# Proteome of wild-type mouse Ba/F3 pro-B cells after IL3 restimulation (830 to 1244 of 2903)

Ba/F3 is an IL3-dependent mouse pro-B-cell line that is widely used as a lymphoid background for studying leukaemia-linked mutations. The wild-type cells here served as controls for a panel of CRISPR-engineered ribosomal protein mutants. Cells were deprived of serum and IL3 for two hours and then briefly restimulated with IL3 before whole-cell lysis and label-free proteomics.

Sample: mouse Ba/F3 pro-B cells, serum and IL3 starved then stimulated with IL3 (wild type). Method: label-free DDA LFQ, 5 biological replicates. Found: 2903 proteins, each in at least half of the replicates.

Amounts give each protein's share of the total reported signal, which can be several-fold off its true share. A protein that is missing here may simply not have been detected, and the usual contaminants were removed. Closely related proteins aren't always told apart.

gene	name	share (%)
Grb2	Growth factor receptor-bound protein 2	0.022
Septin1	Septin-1	0.022
RTRAF	RNA transcription, translation and transport factor protein	0.022
Napa	Alpha-soluble NSF attachment protein	0.022
Sf3b4	Splicing factor 3B subunit 4	0.022
Drg1	Developmentally-regulated GTP-binding protein 1	0.022
Nampt	Nicotinamide phosphoribosyltransferase	0.022
Ftsj3	pre-rRNA 2'-O-ribose RNA methyltransferase FTSJ3	0.022
Mrto4	mRNA turnover protein 4 homolog	0.022
Tgfb1	Transforming growth factor beta-1 proprotein	0.022
Hk1	Hexokinase-1	0.022
Safb	Scaffold attachment factor B1	0.022
Cox5b	Cytochrome c oxidase subunit 5B, mitochondrial	0.021
Psip1	PC4 and SFRS1-interacting protein	0.021
S100a4	Protein S100-A4	0.021
Ndufv1	NADH dehydrogenase [ubiquinone] flavoprotein 1, mitochondrial	0.021
Mbnl1	Muscleblind-like protein 1	0.021
Ero1a	ERO1-like protein alpha	0.021
Ctsc	Dipeptidyl peptidase 1	0.021
Kpna1	Importin subunit alpha-5	0.021
Rsu1	Ras suppressor protein 1	0.021
Dnajc8	DnaJ homolog subfamily C member 8	0.021
Hnrnpll	Heterogeneous nuclear ribonucleoprotein L-like	0.021
Plaa	Phospholipase A-2-activating protein	0.021
Fam98b	Protein FAM98B	0.021
Naa10	N-alpha-acetyltransferase 10	0.021
Cox6b1	Cytochrome c oxidase subunit 6B1	0.02
Xpot	Exportin-T	0.02
Ttll12	Tubulin--tyrosine ligase-like protein 12	0.02
Kif11	Kinesin-like protein KIF11	0.02
Actl6a	Actin-like protein 6A	0.02
Rtn4	Reticulon-4	0.02
Prrc1	Protein PRRC1	0.02
Hspbp1	Hsp70-binding protein 1	0.02
Cox4i1	Cytochrome c oxidase subunit 4 isoform 1, mitochondrial	0.02
Nup98	Nuclear pore complex protein Nup98-Nup96	0.02
Nt5c3a	Cytosolic 5'-nucleotidase 3A	0.02
Gfm1	Elongation factor G, mitochondrial	0.02
Supt5h	Transcription elongation factor SPT5	0.02
Rprd1b	Regulation of nuclear pre-mRNA domain-containing protein 1B	0.02
Tuba1c	Tubulin alpha-1C chain	0.02
Stmn1	Stathmin	0.02
Ctsd	Cathepsin D	0.02
Cmpk1	UMP-CMP kinase	0.02
Sucla2	Succinate--CoA ligase [ADP-forming] subunit beta, mitochondrial	0.02
Bsg	Basigin	0.02
Atxn2l	Ataxin-2-like protein	0.02
Cpne2	Copine-2	0.02
Kpna4	Importin subunit alpha-3	0.02
Nup214	Nuclear pore complex protein Nup214	0.02
Ube2m	NEDD8-conjugating enzyme Ubc12	0.02
Vapa	Vesicle-associated membrane protein-associated protein A	0.02
Pdha1	Pyruvate dehydrogenase E1 component subunit alpha, somatic form, mitochondrial	0.02
Nup133	Nuclear pore complex protein Nup133	0.02
Cnot1	CCR4-NOT transcription complex subunit 1	0.02
Cstf2	Cleavage stimulation factor subunit 2	0.02
Map2k1	Dual specificity mitogen-activated protein kinase kinase 1	0.02
Gnai3	Guanine nucleotide-binding protein G(i) subunit alpha-3	0.02
Son	Protein SON	0.02
Vasp	Vasodilator-stimulated phosphoprotein	0.02
Efhd2	EF-hand domain-containing protein D2	0.02
Wdr77	Methylosome protein WDR77	0.02
Lmna	Prelamin-A/C	0.02
Snx5	Sorting nexin-5	0.019
Nmt1	Glycylpeptide N-tetradecanoyltransferase 1	0.019
Rfc4	Replication factor C subunit 4	0.019
Gbf1	Golgi-specific brefeldin A-resistance guanine nucleotide exchange factor 1	0.019
Suclg1	Succinate--CoA ligase [ADP/GDP-forming] subunit alpha, mitochondrial	0.019
Brix1	Ribosome biogenesis protein BRX1 homolog	0.019
Dock10	Dedicator of cytokinesis protein 10	0.019
Samhd1	Deoxynucleoside triphosphate triphosphohydrolase SAMHD1	0.019
Hspa14	Heat shock 70 kDa protein 14	0.019
Hnrnpul1	Heterogeneous nuclear ribonucleoprotein U-like protein 1	0.019
Hnrnpa3	Heterogeneous nuclear ribonucleoprotein A3	0.019
Timm13	Mitochondrial import inner membrane translocase subunit Tim13	0.019
Snw1	SNW domain-containing protein 1	0.019
Tpm3	Tropomyosin alpha-3 chain	0.019
Mlec	Malectin	0.019
Mtpn	Myotrophin	0.019
Mtco2	Cytochrome c oxidase subunit 2	0.019
Cdv3	Protein CDV3	0.019
Trmt112	Multifunctional methyltransferase subunit TRM112-like protein	0.019
Sub1	Activated RNA polymerase II transcriptional coactivator p15	0.019
Ccar2	Cell cycle and apoptosis regulator protein 2	0.019
Cpsf2	Cleavage and polyadenylation specificity factor subunit 2	0.019
Srp54	Signal recognition particle subunit SRP54	0.019
Dnajc7	DnaJ homolog subfamily C member 7	0.019
Nomo1	BOS complex subunit NOMO1	0.019
Adk	Adenosine kinase	0.019
Cat	Catalase	0.019
Pc	Pyruvate carboxylase, mitochondrial	0.019
Uck2	Uridine-cytidine kinase 2	0.019
Nme1	Nucleoside diphosphate kinase A	0.019
Cnbp	CCHC-type zinc finger nucleic acid binding protein	0.019
Hp1bp3	Heterochromatin protein 1-binding protein 3	0.019
Fkbp2	Peptidyl-prolyl cis-trans isomerase FKBP2	0.019
Ogt	UDP-N-acetylglucosamine--peptide N-acetylglucosaminyltransferase 110 kDa subunit	0.019
Cyb5b	Cytochrome b5 type B	0.019
Rbm8a	RNA-binding protein 8A	0.019
Itpa	Inosine triphosphate pyrophosphatase	0.019
Btk	Tyrosine-protein kinase BTK	0.018
Pdlim1	PDZ and LIM domain protein 1	0.018
Sympk	Symplekin	0.018
Ncapg	Non-SMC condensin I complex, subunit G	0.018
Lman1	Protein ERGIC-53	0.018
Mrpl12	Large ribosomal subunit protein bL12m	0.018
Ubap2	Ubiquitin-associated protein 2	0.018
Pycr2	Pyrroline-5-carboxylate reductase 2	0.018
Sec13	Protein SEC13 homolog	0.018
Dlst	Dihydrolipoyllysine-residue succinyltransferase component of 2-oxoglutarate dehydrogenase complex, mitochondrial	0.018
Snrpf	Small nuclear ribonucleoprotein F	0.018
Mtdh	Protein LYRIC	0.018
Vat1	Synaptic vesicle membrane protein VAT-1 homolog	0.018
Mcmbp	Mini-chromosome maintenance complex-binding protein	0.018
Stat3	Signal transducer and activator of transcription 3	0.018
Hells	Lymphocyte-specific helicase	0.018
Plpbp	Pyridoxal phosphate homeostasis protein	0.018
Nle1	Notchless protein homolog 1	0.018
Arhgef1	Rho guanine nucleotide exchange factor 1	0.018
Bzw1	eIF5-mimic protein 2	0.018
Rab44	Ras-related protein Rab-44	0.018
Naa50	N-alpha-acetyltransferase 50	0.018
Ncaph	Condensin complex subunit 2	0.018
Arhgap1	Rho GTPase-activating protein 1	0.018
Nol6	Nucleolar protein 6	0.018
Nherf1	Na(+)/H(+) exchange regulatory cofactor NHE-RF1	0.018
Ube2v2	Ubiquitin-conjugating enzyme E2 variant 2	0.018
Prkar2b	cAMP-dependent protein kinase type II-beta regulatory subunit	0.018
Dnph1	5-hydroxymethyl-dUMP N-hydrolase	0.018
Gar1	H/ACA ribonucleoprotein complex subunit 1	0.018
Akr1c12	Aldo-keto reductase a	0.018
Gtf2i	General transcription factor II-I	0.018
Tmed10	Transmembrane emp24 domain-containing protein 10	0.018
Hcls1	Hematopoietic lineage cell-specific protein	0.018
Ddx42	ATP-dependent RNA helicase DDX42	0.018
Cops2	COP9 signalosome complex subunit 2	0.018
Lrrc40	Leucine-rich repeat-containing protein 40	0.018
Rpa3	Replication protein A 14 kDa subunit	0.018
Uba6	Ubiquitin-like modifier-activating enzyme 6	0.017
Psmd8	26S proteasome non-ATPase regulatory subunit 8	0.017
Tsfm	Elongation factor Ts, mitochondrial	0.017
Rpl34	Large ribosomal subunit protein eL34	0.017
Stxbp2	Syntaxin-binding protein 2	0.017
Nt5c2	Cytosolic purine 5'-nucleotidase	0.017
Ndufa10	NADH dehydrogenase [ubiquinone] 1 alpha subcomplex subunit 10, mitochondrial	0.017
Ubqln1	Ubiquilin-1	0.017
Polr2b	DNA-directed RNA polymerase II subunit RPB2	0.017
Clns1a	Methylosome subunit pICln	0.017
Cops3	COP9 signalosome complex subunit 3	0.017
Ubxn1	UBX domain-containing protein 1	0.017
Lsm2	U6 snRNA-associated Sm-like protein LSm2	0.017
Ctsb	Cathepsin B	0.017
Rab14	Ras-related protein Rab-14	0.017
Eif5	Eukaryotic translation initiation factor 5	0.017
Eif1ax	Eukaryotic translation initiation factor 1A, X-chromosomal	0.017
Ybx3	Y-box-binding protein 3	0.017
Acadvl	Very long-chain specific acyl-CoA dehydrogenase, mitochondrial	0.017
M6pr	Cation-dependent mannose-6-phosphate receptor	0.017
Baz1b	Tyrosine-protein kinase BAZ1B	0.017
Tnfaip8	Tumor necrosis factor alpha-induced protein 8	0.017
Nt5c	5'(3')-deoxyribonucleotidase, cytosolic type	0.017
Top2b	DNA topoisomerase 2-beta	0.017
Acad9	Complex I assembly factor ACAD9, mitochondrial	0.017
Atp5mg	ATP synthase F(0) complex subunit g, mitochondrial	0.017
Rae1	mRNA export factor	0.017
Btaf1	B-TFIID TATA-box binding protein associated factor 1	0.017
Timm8a1	Mitochondrial import inner membrane translocase subunit Tim8 A	0.017
Tomm22	Mitochondrial import receptor subunit TOM22 homolog	0.017
Tomm40	Mitochondrial import receptor subunit TOM40 homolog	0.017
Xrn2	5'-3' exoribonuclease 2	0.017
Heatr3	HEAT repeat-containing protein 3	0.017
Elac2	Zinc phosphodiesterase ELAC protein 2	0.017
Erp29	Endoplasmic reticulum resident protein 29	0.017
Tbcd	Tubulin-specific chaperone D	0.017
Ewsr1	RNA-binding protein EWS	0.017
Ipo4	Importin-4	0.017
Wdr36	WD repeat domain 36	0.016
Coro1c	Coronin-1C	0.016
Pes1	Pescadillo homolog	0.016
Bag6	Large proline-rich protein BAG6	0.016
Rpa2	Replication protein A 32 kDa subunit	0.016
Csnk2b	Casein kinase II subunit beta	0.016
Rac1/Rac3	Ras-related C3 botulinum toxin substrate 1	0.016
Ahcyl1	S-adenosylhomocysteine hydrolase-like protein 1	0.016
Slc25a11	Mitochondrial 2-oxoglutarate/malate carrier protein	0.016
Larp4	La-related protein 4	0.016
Acaa2	3-ketoacyl-CoA thiolase, mitochondrial	0.016
Sdhb	Succinate dehydrogenase [ubiquinone] iron-sulfur subunit, mitochondrial	0.016
Bid	BH3-interacting domain death agonist	0.016
Dlat	Dihydrolipoyllysine-residue acetyltransferase component of pyruvate dehydrogenase complex, mitochondrial	0.016
Wdr3	WD repeat-containing protein 3	0.016
Ccs	Copper chaperone for superoxide dismutase	0.016
Trmt2a	tRNA (uracil-5-)-methyltransferase homolog A	0.016
Pafah1b2	Platelet-activating factor acetylhydrolase IB subunit alpha2	0.016
Memo1	Protein MEMO1	0.016
Birc6	Dual E2 ubiquitin-conjugating enzyme/E3 ubiquitin-protein ligase BIRC6	0.016
Fam107b	Protein FAM107B	0.016
Tbl3	Transducin beta-like protein 3	0.016
Luc7l2	Putative RNA-binding protein Luc7-like 2	0.016
Erp44	Endoplasmic reticulum resident protein 44	0.016
Uso1	General vesicular transport factor p115	0.016
Dnm2	Dynamin-2	0.016
Rhox5	Homeobox protein Rhox5	0.016
Chmp4b	Charged multivesicular body protein 4b	0.016
Magoh/Magohb	Protein mago nashi homolog	0.016
Inpp5d	Phosphatidylinositol 3,4,5-trisphosphate 5-phosphatase 1	0.016
Sart1	U4/U6.U5 tri-snRNP-associated protein 1	0.016
Mogs	Mannosyl-oligosaccharide glucosidase	0.016
Capns1	Calpain small subunit 1	0.016
Chchd2	Coiled-coil-helix-coiled-coil-helix domain-containing protein 2	0.016
Cdk4	Cyclin-dependent kinase 4	0.016
Cpsf3	Cleavage and polyadenylation specificity factor subunit 3	0.016
Rab2a	Ras-related protein Rab-2A	0.016
Gemin5	Gem-associated protein 5	0.016
Aqr	RNA helicase aquarius	0.016
Utp15	U3 small nucleolar RNA-associated protein 15 homolog	0.016
Carm1	Histone-arginine methyltransferase CARM1	0.016
Ipo9	Importin-9	0.016
Mapk14	Mitogen-activated protein kinase 14	0.016
Skic8	Superkiller complex protein 8	0.016
Npepps	Puromycin-sensitive aminopeptidase	0.016
Snrpe	Small nuclear ribonucleoprotein E	0.016
Hmgcs1	Hydroxymethylglutaryl-CoA synthase, cytoplasmic	0.016
Celf1	CUGBP Elav-like family member 1	0.015
Acads	Short-chain specific acyl-CoA dehydrogenase, mitochondrial	0.015
Anxa11	Annexin A11	0.015
Cpsf6	Cleavage and polyadenylation specificity factor subunit 6	0.015
Srpk1	SRSF protein kinase 1	0.015
Myg1	MYG1 exonuclease	0.015
Tsnax	Translin-associated protein X	0.015
Sri	Sorcin	0.015
Dync1li1	Cytoplasmic dynein 1 light intermediate chain 1	0.015
Dnpep	Aspartyl aminopeptidase	0.015
Smarca4	SWI/SNF-related matrix-associated actin-dependent regulator of chromatin subfamily A member 4	0.015
Selenbp1	Methanethiol oxidase	0.015
Luc7l3	Luc7-like protein 3	0.015
Epb41	Protein 4.1	0.015
Pfdn2	Prefoldin subunit 2	0.015
Btf3l4	Transcription factor BTF3 homolog 4	0.015
Dbnl	Drebrin-like protein	0.015
Bclaf1	Bcl-2-associated transcription factor 1	0.015
Asph	Aspartyl/asparaginyl beta-hydroxylase	0.015
Tmed7	Transmembrane emp24 domain-containing protein 7	0.015
Ppp2r1b	Serine/threonine-protein phosphatase 2A 65 kDa regulatory subunit A beta isoform	0.015
Sephs1	Selenide, water dikinase 1	0.015
Psmb5	Proteasome subunit beta type-5	0.015
Acadl	Long-chain specific acyl-CoA dehydrogenase, mitochondrial	0.015
Hsd17b12	Very-long-chain 3-oxoacyl-CoA reductase	0.015
Srsf10	Serine/arginine-rich splicing factor 10	0.015
Vps4b	Vacuolar protein sorting-associated protein 4B	0.015
Rad21	Double-strand-break repair protein rad21 homolog	0.015
Utp18	U3 small nucleolar RNA-associated protein 18 homolog	0.015
Pdcd5	Programmed cell death protein 5	0.015
Snrpa	U1 small nuclear ribonucleoprotein A	0.015
Impdh1	Inosine-5'-monophosphate dehydrogenase 1	0.015
Ube3a	Ubiquitin-protein ligase E3A	0.015
Hsd17b4	Peroxisomal multifunctional enzyme type 2	0.015
Dync1i2	Cytoplasmic dynein 1 intermediate chain 2	0.015
Pfdn6	Prefoldin subunit 6	0.015
Sdcbp	Syntenin-1	0.015
Rrm2	Ribonucleoside-diphosphate reductase subunit M2	0.015
Tsr1	Pre-rRNA-processing protein TSR1 homolog	0.015
Dctn1	Dynactin subunit 1	0.015
Eci1	Enoyl-CoA delta isomerase 1, mitochondrial	0.015
Sod2	Superoxide dismutase [Mn], mitochondrial	0.015
Atad1	Outer mitochondrial transmembrane helix translocase	0.015
Fubp3	Far upstream element (FUSE) binding protein 3	0.015
Thumpd1	THUMP domain-containing protein 1	0.015
Copz1	Coatomer subunit zeta-1	0.015
Acsl5	Long-chain-fatty-acid--CoA ligase 5	0.015
Ndufa4	Cytochrome c oxidase subunit NDUFA4	0.015
Cyb5r3	NADH-cytochrome b5 reductase 3	0.015
Sar1b	Small COPII coat GTPase SAR1B	0.014
Ap2a1	AP-2 complex subunit alpha-1	0.014
Tyms	Thymidylate synthase	0.014
Clint1	Clathrin interactor 1	0.014
Smu1	WD40 repeat-containing protein SMU1	0.014
Ctsz	Cathepsin Z	0.014
Ak3	GTP:AMP phosphotransferase AK3, mitochondrial	0.014
Mms19	MMS19 nucleotide excision repair protein homolog	0.014
Parvg	Gamma-parvin	0.014
Uqcrfs1	Cytochrome b-c1 complex subunit Rieske, mitochondrial	0.014
Gusb	Beta-glucuronidase	0.014
Usp39	Ubiquitin carboxyl-terminal hydrolase 39	0.014
Elmo1	Engulfment and cell motility protein 1	0.014
Usp4	Ubiquitin carboxyl-terminal hydrolase 4	0.014
Podxl	Podocalyxin	0.014
Ddx27	Probable ATP-dependent RNA helicase DDX27	0.014
Urod	Uroporphyrinogen decarboxylase	0.014
Dctn2	Dynactin subunit 2	0.014
Ccar1	Cell division cycle and apoptosis regulator protein 1	0.014
Atp5me	ATP synthase F(0) complex subunit e, mitochondrial	0.014
Eif1a	Eukaryotic translation initiation factor 1A	0.014
Rab1b	Ras-related protein Rab-1B	0.014
Nrdc	Nardilysin	0.014
Sdf2l1	Stromal cell-derived factor 2-like protein 1	0.014
Tm9sf3	Transmembrane 9 superfamily member 3	0.014
Rfc2	Replication factor C subunit 2	0.014
S100a11	Protein S100-A11	0.014
Was	Actin nucleation-promoting factor WAS	0.014
Polr2h	DNA-directed RNA polymerases I, II, and III subunit RPABC3	0.014
Qdpr	Dihydropteridine reductase	0.014
Cbx1	Chromobox protein homolog 1	0.014
Pgm2	Phosphopentomutase	0.014
Nup153	Nuclear pore complex protein Nup153	0.014
Fkbp8	Peptidyl-prolyl cis-trans isomerase FKBP8	0.014
Stag2	Cohesin subunit SA-2	0.014
Coro7	Coronin-7	0.014
Hat1	Histone acetyltransferase type B catalytic subunit	0.014
Lrrc47	Leucine-rich repeat-containing protein 47	0.013
Ssr1	Translocon-associated protein subunit alpha	0.013
Muc13	Mucin-13	0.013
Padi4	Protein-arginine deiminase type-4	0.013
Zc3hav1	Zinc finger CCCH-type antiviral protein 1	0.013
Csk	Tyrosine-protein kinase CSK	0.013
Dr1	Protein Dr1	0.013
Aip	AH receptor-interacting protein	0.013
Dpy30	Protein dpy-30 homolog	0.013
Rexo2	Oligoribonuclease, mitochondrial	0.013
Eps15	Epidermal growth factor receptor substrate 15	0.013
Prpf40a	Pre-mRNA-processing factor 40 homolog A	0.013
Rrbp1	Ribosome-binding protein 1	0.013
Fut8	Alpha-(1,6)-fucosyltransferase	0.013
Pfdn5	Prefoldin subunit 5	0.013
U2surp	U2 snRNP-associated SURP motif-containing protein	0.013
Ehd1	EH domain-containing protein 1	0.013
Iars2	Isoleucine--tRNA ligase, mitochondrial	0.013
Pnpt1	Polyribonucleotide nucleotidyltransferase 1, mitochondrial	0.013
Znrd2	Protein ZNRD2	0.013
Afg2a	ATPase family gene 2 protein homolog A	0.013
Cops6	COP9 signalosome complex subunit 6	0.013
Grwd1	Glutamate-rich WD repeat-containing protein 1	0.013
Cotl1	Coactosin-like protein	0.013
Supt6h	Transcription elongation factor SPT6	0.013
Atp5pf	ATP synthase peripheral stalk subunit F6, mitochondrial	0.013
Iqgap2	Ras GTPase-activating-like protein IQGAP2	0.013
Sec24c	SEC24 homolog C, COPII coat complex component	0.013
Tpd52l2	Tumor protein D54	0.013
Akr1a1	Aldo-keto reductase family 1 member A1	0.013
Prps2	Ribose-phosphate pyrophosphokinase 2	0.013
Cyc1	Cytochrome c1, heme protein, mitochondrial	0.013
Tubb6	Tubulin beta-6 chain	0.013
Ndufa8	NADH dehydrogenase [ubiquinone] 1 alpha subcomplex subunit 8	0.013
Kdm1a	Lysine-specific histone demethylase 1A	0.013
Echs1	Enoyl-CoA hydratase, mitochondrial	0.013
Arl8b	ADP-ribosylation factor-like protein 8B	0.013
Sec23ip	SEC23-interacting protein	0.013
Tcerg1	Transcription elongation regulator 1	0.013
Acaa1a/Acaa1b	3-ketoacyl-CoA thiolase A, peroxisomal	0.013
Tmod3	Tropomodulin-3	0.013
Sar1a	Small COPII coat GTPase SAR1A	0.013
Tarbp1	tRNA (guanosine(18)-2'-O)-methyltransferase TARBP1	0.013
Nup62	Nuclear pore glycoprotein p62	0.013
Rfc5	Replication factor C subunit 5	0.013
Gpd1l	Glycerol-3-phosphate dehydrogenase 1-like protein	0.013
Psmg1	Proteasome assembly chaperone 1	0.013
Nhp2	H/ACA ribonucleoprotein complex subunit 2	0.013
Eif2b5	Translation initiation factor eIF2B subunit epsilon	0.013
Tcof1	Treacle protein	0.012
Snx2	Sorting nexin-2	0.012
G3bp2	Ras GTPase-activating protein-binding protein 2	0.012
Fip1l1	Pre-mRNA 3'-end-processing factor FIP1	0.012
Dynll2	Dynein light chain 2, cytoplasmic	0.012
Pgp	Glycerol-3-phosphate phosphatase	0.012
Acy1	Aminoacylase-1	0.012
Metap1	Methionine aminopeptidase 1	0.012
Mdn1	Midasin	0.012
Trip12	E3 ubiquitin-protein ligase TRIP12	0.012
Hmox2	Heme oxygenase 2	0.012
Bzw2	eIF5-mimic protein 1	0.012
Bcas2	Pre-mRNA-splicing factor SPF27	0.012
Tax1bp1	Tax1-binding protein 1 homolog	0.012
Pin1	Peptidyl-prolyl cis-trans isomerase NIMA-interacting 1	0.012
Emc1	ER membrane protein complex subunit 1	0.012
Pnn	Pinin	0.012
Dnajc2	DnaJ homolog subfamily C member 2	0.012
Tomm20	Mitochondrial import receptor subunit TOM20 homolog	0.012
Eloc	Elongin-C	0.012
Gfus	GDP-L-fucose synthase	0.012
Polr2c	DNA-directed RNA polymerase II subunit RPB3	0.012
Asrgl1	Isoaspartyl peptidase/L-asparaginase	0.012
Cops8	COP9 signalosome complex subunit 8	0.012
Ssr4	Translocon-associated protein subunit delta	0.012
Ap1g1	AP-1 complex subunit gamma-1	0.012
Plcg2	1-phosphatidylinositol 4,5-bisphosphate phosphodiesterase gamma-2	0.012
Ankrd17	Ankyrin repeat domain-containing protein 17	0.012
Polr2e	DNA-directed RNA polymerases I, II, and III subunit RPABC1	0.012
Itga4	Integrin alpha-4	0.012
Gmfb	Glia maturation factor beta	0.012
Anxa7	Annexin A7	0.012
Aldh16a1	Aldehyde dehydrogenase family 16 member A1	0.012
Oxsr1	Serine/threonine-protein kinase OSR1	0.012
Blvra	Biliverdin reductase A	0.012
Npc2	NPC intracellular cholesterol transporter 2	0.012
Irag2	Inositol 1,4,5-triphosphate receptor associated 2	0.012
Gnl2	Nucleolar GTP-binding protein 2	0.012
Wdr74	WD repeat-containing protein 74	0.012
Dnajb11	DnaJ homolog subfamily B member 11	0.012
Pygb	Glycogen phosphorylase, brain form	0.012
Ppp6c	Serine/threonine-protein phosphatase 6 catalytic subunit	0.012
Tfg	TFG protein	0.012
Oga	Protein O-GlcNAcase	0.012
Cherp	Calcium homeostasis endoplasmic reticulum protein	0.012
Fnbp1	Formin-binding protein 1	0.012
Srrm1	Serine/arginine repetitive matrix protein 1	0.012
Pitpna	Phosphatidylinositol transfer protein alpha isoform	0.012
Bms1	BMS1 homolog, ribosome assembly protein (Yeast)	0.012
Pbdc1	Protein PBDC1	0.012
Glg1	Golgi apparatus protein 1	0.012
Rpf2	Ribosome production factor 2 homolog	0.012
Get3	ATPase GET3	0.012
Ddx47	Probable ATP-dependent RNA helicase DDX47	0.012
Tial1	Nucleolysin TIAR	0.012
Map4	Microtubule-associated protein 4	0.012
Twf2	Twinfilin-2	0.012